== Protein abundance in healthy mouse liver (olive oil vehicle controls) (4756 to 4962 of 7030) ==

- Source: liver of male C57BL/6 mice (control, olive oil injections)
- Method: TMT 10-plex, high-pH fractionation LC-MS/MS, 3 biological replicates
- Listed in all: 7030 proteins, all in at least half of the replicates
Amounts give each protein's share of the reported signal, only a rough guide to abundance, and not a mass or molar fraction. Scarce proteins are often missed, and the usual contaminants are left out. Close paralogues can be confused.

- Slc43a1 (Large neutral amino acids transporter small subunit 3) — 28 ppm
- Tppp3 (Tubulin polymerization-promoting protein family member 3) — 28 ppm
- Hikeshi (Protein Hikeshi) — 28 ppm
- Mtrfr (Mitochondrial translation release factor in rescue) — 28 ppm
- Brcc3 (Lys-63-specific deubiquitinase BRCC36) — 28 ppm
- Q8K039 (Uncharacterized protein KIAA1143 homolog) — 28 ppm
- Mcrip2 (MAPK regulated corepressor interacting protein 2) — 28 ppm
- Ubl4a (Ubiquitin-like protein 4A) — 28 ppm
- Sgpp1 (Sphingosine-1-phosphate phosphatase 1) — 28 ppm
- Unk (RING finger protein unkempt homolog) — 28 ppm
- Rnaset2b/Rnaset2a (Ribonuclease T2-B) — 28 ppm
- Tmem102 (Transmembrane protein 102) — 28 ppm
- Ppp3r1 (Calcineurin subunit B type 1) — 28 ppm
- Chpt1 (Cholinephosphotransferase 1) — 28 ppm
- Inpp5k (Inositol polyphosphate 5-phosphatase K) — 28 ppm
- Mto1 (5-taurinomethyluridine-[tRNA] synthase subunit MTO1, mitochondrial) — 28 ppm
- Tmed5 (Transmembrane emp24 domain-containing protein 5) — 28 ppm
- Tsc1 (Hamartin) — 28 ppm
- Hyal1 (Hyaluronidase-1) — 28 ppm
- Mtrf1l (Peptide chain release factor 1-like, mitochondrial) — 28 ppm
- Osbpl2 (Oxysterol-binding protein-related protein 2) — 28 ppm
- Akt1s1 (Proline-rich AKT1 substrate 1) — 28 ppm
- Man1a2 (Mannosyl-oligosaccharide 1,2-alpha-mannosidase IB) — 28 ppm
- Itga2b (Integrin alpha-IIb) — 28 ppm
- Itfg2 (KICSTOR complex protein ITFG2) — 28 ppm
- Them6 (Protein THEM6) — 28 ppm
- Cpeb2 (Cytoplasmic polyadenylation element-binding protein 2) — 28 ppm
- Zfyve19 (Abscission/NoCut checkpoint regulator) — 28 ppm
- Q80WR5 (UPF0688 protein C1orf174 homolog) — 28 ppm
- Zc3h6 (Zinc finger CCCH domain-containing protein 6) — 28 ppm
- Wac (WW domain-containing adapter protein with coiled-coil) — 28 ppm
- Nab1 (NGFI-A-binding protein 1) — 28 ppm
- Dcaf13 (DDB1- and CUL4-associated factor 13) — 28 ppm
- Pomt1 (Protein O-mannosyl-transferase 1) — 28 ppm
- Srebf1 (Sterol regulatory element-binding protein 1) — 28 ppm
- Nosip (Nitric oxide synthase-interacting protein) — 28 ppm
- Pdcl3 (Phosducin-like protein 3) — 28 ppm
- Ubl7 (Ubiquitin-like protein 7) — 28 ppm
- F13b (Coagulation factor XIII B chain) — 28 ppm
- Cdc23 (Cell division cycle protein 23 homolog) — 28 ppm
- Ormdl2 (ORM1-like protein 2) — 28 ppm
- Tysnd1 (Peroxisomal leader peptide-processing protease) — 28 ppm
- Uprt (Uracil phosphoribosyltransferase homolog) — 28 ppm
- Vcam1 (Vascular cell adhesion protein 1) — 28 ppm
- Phf2 (Lysine-specific demethylase PHF2) — 28 ppm
- Nos1ap (Carboxyl-terminal PDZ ligand of neuronal nitric oxide synthase protein) — 28 ppm
- Taok1 (Serine/threonine-protein kinase TAO1) — 28 ppm
- Gatd1 (Glutamine amidotransferase-like class 1 domain-containing protein 1) — 28 ppm
- Snf8 (Vacuolar-sorting protein SNF8) — 28 ppm
- Riok3 (Serine/threonine-protein kinase RIO3) — 28 ppm
- Mpv17l (Mpv17-like protein) — 28 ppm
- Lgalsl (Galectin-related protein) — 28 ppm
- Hfe (Hereditary hemochromatosis protein homolog) — 28 ppm
- Msrb1 (Methionine-R-sulfoxide reductase B1) — 28 ppm
- Lnpk (Endoplasmic reticulum junction formation protein lunapark) — 28 ppm
- Mlxipl (Carbohydrate-responsive element-binding protein) — 28 ppm
- Trappc1 (Trafficking protein particle complex subunit 1) — 28 ppm
- Pigo (GPI ethanolamine phosphate transferase 3, catalytic subunit) — 27 ppm
- Nek6 (Serine/threonine-protein kinase Nek6) — 27 ppm
- Nsd3 (Histone-lysine N-methyltransferase NSD3) — 27 ppm
- Nxt2 (NTF2-related export protein 2) — 27 ppm
- Eepd1 (Endonuclease/exonuclease/phosphatase family domain-containing protein 1) — 27 ppm
- Marchf6 (E3 ubiquitin-protein ligase MARCHF6) — 27 ppm
- Dcun1d2 (DCN1-like protein 2) — 27 ppm
- Ppp1r2 (Protein phosphatase inhibitor 2) — 27 ppm
- Ston1 (Stonin-1) — 27 ppm
- Map4k3 (Mitogen-activated protein kinase kinase kinase kinase 3) — 27 ppm
- Aasdhppt (L-aminoadipate-semialdehyde dehydrogenase-phosphopantetheinyl transferase) — 27 ppm
- Ptpn21 (Tyrosine-protein phosphatase non-receptor type 21) — 27 ppm
- Olfml3 (Olfactomedin-like protein 3) — 27 ppm
- Tes (Testin) — 27 ppm
- Trappc13 (Trafficking protein particle complex subunit 13) — 27 ppm
- Rassf8 (Ras association domain-containing protein 8) — 27 ppm
- Cavin3 (Caveolae-associated protein 3) — 27 ppm
- Elp5 (Elongator complex protein 5) — 27 ppm
- Kiaa2013 (Uncharacterized protein KIAA2013) — 27 ppm
- Nr2f6 (Nuclear receptor subfamily 2 group F member 6) — 27 ppm
- Tnni2 (Troponin I, fast skeletal muscle) — 27 ppm
- Utp4 (U3 small nucleolar RNA-associated protein 4 homolog) — 27 ppm
- Tbl3 (Transducin beta-like protein 3) — 27 ppm
- Fgd4 (FYVE, RhoGEF and PH domain-containing protein 4) — 27 ppm
- Ubqln2 (Ubiquilin-2) — 27 ppm
- Ireb2 (Iron-responsive element-binding protein 2) — 27 ppm
- Rasip1 (Ras-interacting protein 1) — 27 ppm
- Stmn1 (Stathmin) — 27 ppm
- Rngtt (mRNA-capping enzyme) — 27 ppm
- Brix1 (Ribosome biogenesis protein BRX1 homolog) — 27 ppm
- Pomp (Proteasome maturation protein) — 27 ppm
- Serinc3 (Serine incorporator 3) — 27 ppm
- Nt5c3b (7-methylguanosine phosphate-specific 5'-nucleotidase) — 27 ppm
- Hsbp1 (Heat shock factor-binding protein 1) — 27 ppm
- Itga3 (Integrin alpha-3) — 27 ppm
- Sec22a (Vesicle-trafficking protein SEC22a) — 27 ppm
- Zbtb33 (Transcriptional regulator Kaiso) — 27 ppm
- Lpin2 (Phosphatidate phosphatase LPIN2) — 27 ppm
- Depdc7 (DEP domain-containing protein 7) — 27 ppm
- Whamm (WASP homolog-associated protein with actin, membranes and microtubules) — 27 ppm
- Bud23 (18S rRNA (guanine-N(7))-methyltransferase) — 27 ppm
- Nelfcd (Negative elongation factor D) — 27 ppm
- H2-Q7/H2-Q9 (H-2 class I histocompatibility antigen, Q7 alpha chain) — 27 ppm
- Cry1 (Cryptochrome-1) — 27 ppm
- Slc35b2 (Adenosine 3'-phospho 5'-phosphosulfate transporter 1) — 27 ppm
- Commd2 (COMM domain-containing protein 2) — 27 ppm
- Peak1 (Inactive tyrosine-protein kinase PEAK1) — 27 ppm
- Slc25a51 (Mitochondrial nicotinamide adenine dinucleotide transporter SLC25A51) — 27 ppm
- Mrpl32 (Large ribosomal subunit protein bL32m) — 27 ppm
- Tmem87b (Transmembrane protein 87B) — 26 ppm
- Tut4 (Terminal uridylyltransferase 4) — 26 ppm
- Smarcc1 (SWI/SNF complex subunit SMARCC1) — 26 ppm
- Dus1l (tRNA-dihydrouridine(16/17) synthase [NAD(P)(+)]-like) — 26 ppm
- Bloc1s4 (Biogenesis of lysosome-related organelles complex 1 subunit 4) — 26 ppm
- Mrpl55 (Large ribosomal subunit protein mL55) — 26 ppm
- Ddx10 (Probable ATP-dependent RNA helicase DDX10) — 26 ppm
- Smpd4 (Sphingomyelin phosphodiesterase 4) — 26 ppm
- Gucy1a1 (Guanylate cyclase soluble subunit alpha-1) — 26 ppm
- Cacfd1 (Calcium channel flower homolog) — 26 ppm
- Kptn (KICSTOR complex protein kaptin) — 26 ppm
- Neu1 (Sialidase-1) — 26 ppm
- Smurf2 (E3 ubiquitin-protein ligase SMURF2) — 26 ppm
- Ctu2 (Cytoplasmic tRNA 2-thiolation protein 2) — 26 ppm
- Rpl36 (Large ribosomal subunit protein eL36) — 26 ppm
- Usf1 (Upstream stimulatory factor 1) — 26 ppm
- Dock10 (Dedicator of cytokinesis protein 10) — 26 ppm
- Rcbtb1 (RCC1 and BTB domain-containing protein 1) — 26 ppm
- Ctbs (Di-N-acetylchitobiase) — 26 ppm
- Syne3 (Nesprin-3) — 26 ppm
- Epg5 (Ectopic P granules protein 5 homolog) — 26 ppm
- Hgh1 (Protein HGH1 homolog) — 26 ppm
- Timm29 (Mitochondrial import inner membrane translocase subunit Tim29) — 26 ppm
- Micos10 (MICOS complex subunit Mic10) — 26 ppm
- Sdhaf4 (Succinate dehydrogenase assembly factor 4, mitochondrial) — 26 ppm
- Riok2 (Serine/threonine-protein kinase RIO2) — 26 ppm
- Cmc1 (COX assembly mitochondrial protein homolog) — 26 ppm
- Slc3a1 (Amino acid transporter heavy chain SLC3A1) — 26 ppm
- Reps2 (RalBP1-associated Eps domain-containing protein 2) — 26 ppm
- Cwf19l2 (CWF19-like protein 2) — 26 ppm
- Alg11 (GDP-Man:Man(3)GlcNAc(2)-PP-Dol alpha-1,2-mannosyltransferase) — 26 ppm
- Magix (PDZ domain-containing protein MAGIX) — 26 ppm
- Icam2 (Intercellular adhesion molecule 2) — 26 ppm
- Bola3 (BolA-like protein 3) — 26 ppm
- Gng12 (Guanine nucleotide-binding protein G(I)/G(S)/G(O) subunit gamma-12) — 26 ppm
- Yod1 (Ubiquitin thioesterase OTU1) — 26 ppm
- Brd2 (Bromodomain-containing protein 2) — 26 ppm
- Cmc2 (COX assembly mitochondrial protein 2 homolog) — 26 ppm
- Slain2 (SLAIN motif-containing protein 2) — 26 ppm
- Ppp2r5c (Serine/threonine-protein phosphatase 2A 56 kDa regulatory subunit gamma isoform) — 26 ppm
- Pofut2 (GDP-fucose protein O-fucosyltransferase 2) — 26 ppm
- Cebpz (CCAAT/enhancer-binding protein zeta) — 26 ppm
- Reep4 (Receptor expression-enhancing protein 4) — 26 ppm
- Chchd6 (MICOS complex subunit Mic25) — 26 ppm
- Pafah1b2 (Platelet-activating factor acetylhydrolase IB subunit alpha2) — 26 ppm
- Mcrip1 (Mapk-regulated corepressor-interacting protein 1) — 26 ppm
- Atp9a (Probable phospholipid-transporting ATPase IIA) — 26 ppm
- Ccdc167 (Coiled-coil domain-containing protein 167) — 26 ppm
- Cwc25 (Pre-mRNA-splicing factor CWC25 homolog) — 26 ppm
- Capn5 (Calpain-5) — 26 ppm
- Tsc22d4 (TSC22 domain family protein 4) — 26 ppm
- Ctrb1 (Chymotrypsinogen B) — 26 ppm
- Zbtb7b (Zinc finger and BTB domain-containing protein 7B) — 26 ppm
- Tex10 (Testis-expressed protein 10) — 26 ppm
- Rnf149 (E3 ubiquitin-protein ligase RNF149) — 26 ppm
- Mmgt1 (ER membrane protein complex subunit 5) — 26 ppm
- Plpp1 (Phospholipid phosphatase 1) — 26 ppm
- Setd7 (Histone-lysine N-methyltransferase SETD7) — 26 ppm
- Pla1a (Phospholipase A1 member A) — 26 ppm
- Kat8 (Histone acetyltransferase KAT8) — 26 ppm
- Esam (Endothelial cell-selective adhesion molecule) — 26 ppm
- Tmem126a (Transmembrane protein 126A) — 26 ppm
- Cwc27 (Spliceosome-associated protein CWC27 homolog) — 26 ppm
- Tra2a (Transformer-2 protein homolog alpha) — 26 ppm
- Ldb3 (LIM domain-binding protein 3) — 26 ppm
- Bloc1s3 (Biogenesis of lysosome-related organelles complex 1 subunit 3) — 25 ppm
- Jmjd7 (Bifunctional peptidase and (3S)-lysyl hydroxylase Jmjd7) — 25 ppm
- Tmem254 (Transmembrane protein 254) — 25 ppm
- Tomm5 (Mitochondrial import receptor subunit TOM5 homolog) — 25 ppm
- Pttg1ip (Pituitary tumor-transforming gene 1 protein-interacting protein) — 25 ppm
- Tsc22d3 (TSC22 domain family protein 3) — 25 ppm
- Gxylt1 (Glucoside xylosyltransferase 1) — 25 ppm
- Vrk2 (Serine/threonine-protein kinase VRK2) — 25 ppm
- Cdc37l1 (Hsp90 co-chaperone Cdc37-like 1) — 25 ppm
- Cdc34 (Ubiquitin-conjugating enzyme E2 R1) — 25 ppm
- Akap10 (A-kinase anchor protein 10, mitochondrial) — 25 ppm
- Slc25a19 (Mitochondrial thiamine pyrophosphate carrier) — 25 ppm
- Rpp40 (Ribonuclease P protein subunit p40) — 25 ppm
- H2-Aa (H-2 class II histocompatibility antigen, A-U alpha chain) — 25 ppm
- Epb41l1 (Band 4.1-like protein 1) — 25 ppm
- Cgrrf1 (Cell growth regulator with RING finger domain protein 1) — 25 ppm
- Ints6 (Integrator complex subunit 6) — 25 ppm
- Megf9 (Multiple epidermal growth factor-like domains protein 9) — 25 ppm
- Steep1 (STING ER exit protein) — 25 ppm
- Robo1 (Roundabout homolog 1) — 25 ppm
- Mkrn2 (E3 ubiquitin-protein ligase makorin-2) — 25 ppm
- Cd300lg (CMRF35-like molecule 9) — 25 ppm
- Ndufaf5 (Arginine-hydroxylase NDUFAF5, mitochondrial) — 25 ppm
- Abcd4 (Lysosomal cobalamin transporter ABCD4) — 25 ppm
- Smg7 (Nonsense-mediated mRNA decay factor SMG7) — 25 ppm
- Edem1 (ER degradation-enhancing alpha-mannosidase-like protein 1) — 25 ppm
- Borcs6 (BLOC-1-related complex subunit 6) — 25 ppm
- Ybx3 (Y-box-binding protein 3) — 25 ppm
- Nelfe (Negative elongation factor E) — 25 ppm
- Cdc27 (Cell division cycle protein 27 homolog) — 25 ppm
- Dgat2 (Diacylglycerol O-acyltransferase 2) — 25 ppm
- Ttc32 (Tetratricopeptide repeat protein 32) — 25 ppm
- Aspa (Aspartoacylase) — 25 ppm
- Nhlrc3 (NHL repeat-containing protein 3) — 25 ppm
- Rhbdf2 (Inactive rhomboid protein 2) — 25 ppm
- Pyhin1/Ifi214 (Pyrin and HIN domain-containing protein 1) — 25 ppm